LOC100795032 – RNA helicase, Glycine max [A0A0R0GBB6]

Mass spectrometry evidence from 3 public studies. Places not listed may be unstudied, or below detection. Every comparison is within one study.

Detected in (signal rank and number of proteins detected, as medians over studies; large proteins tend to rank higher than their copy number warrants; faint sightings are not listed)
• radicle [#620 of 3100 (1 study)]
• leaf [#1200 of 7200 (1 study)]
• root [#1600 of 5500 (1 study)]